== Phospholipid changes in human prostate cancer versus matched adjacent benign tissue, negative-mode LC-MS ==

Tumour tissue and matched tumour-free adjacent tissue from radical prostatectomy patients were profiled by reversed-phase LC-MS in negative ion mode. This mode mainly covers phosphatidylethanolamines, their lyso forms and other acidic membrane phospholipids. The comparison asks which of these membrane lipids differ between tumour and nearby benign tissue from the same patients.

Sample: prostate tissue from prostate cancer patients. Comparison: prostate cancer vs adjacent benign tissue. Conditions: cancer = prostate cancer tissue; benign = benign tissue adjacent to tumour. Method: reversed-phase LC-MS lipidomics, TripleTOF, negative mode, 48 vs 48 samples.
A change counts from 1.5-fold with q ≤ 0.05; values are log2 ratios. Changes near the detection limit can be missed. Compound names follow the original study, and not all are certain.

Of 142 compounds compared, 3 were higher and 1 lower in “cancer” than in “benign”.

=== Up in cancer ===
- LPE 16:1 — +0.9, 36/48 agree
- PE 41:6 — +0.9, 41/48 agree
- LPE 18:2 — +0.7, 34/48 agree

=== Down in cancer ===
- PS 38:6 — -0.6, 40/48 agree

Only a few phospholipids in this mode pass the test for a difference between tumour and benign tissue. Two lysophosphatidylethanolamines are higher in tumour; these form when phospholipases remove one acyl chain.